== Stat5a (Signal transducer and activator of transcription 5A) in Rattus norvegicus ==

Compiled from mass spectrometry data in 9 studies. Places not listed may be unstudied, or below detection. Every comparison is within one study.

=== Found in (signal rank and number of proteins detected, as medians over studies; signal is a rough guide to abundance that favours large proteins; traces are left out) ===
NR8383 macrophages | #560 of 1300 (1 study)
heart | #1400 of 4400 (2 studies, 1200 to 1500)
NR8383 cells | #1400 of 3700 (2 studies, 710 to 2100)
INS-1E cells | #2500 of 10000 (1 study)
RCS cells | #1600 of 3400 (1 study)
astrocytes | #1800 of 3700 (1 study)
frontal cortex | #3400 of 6700 (1 study)

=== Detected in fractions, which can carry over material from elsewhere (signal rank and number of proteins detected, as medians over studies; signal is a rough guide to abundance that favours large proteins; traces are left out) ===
INS-1E cells, cytoplasm | #1400 of 6800 (1 study)

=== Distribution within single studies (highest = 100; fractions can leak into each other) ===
fractions of INS-1E cells: cytoplasm 100, whole 39, nucleus 23, membranes 3

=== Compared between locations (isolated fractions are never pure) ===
cytoplasm vs total lysate, in Rattus norvegicus INS-1E cells: 1.9× higher (n=3)
membrane fraction vs total lysate, in Rattus norvegicus INS-1E cells: 14× lower (n=3)
nucleus vs total lysate, in Rattus norvegicus INS-1E cells: 1.7× lower (n=3)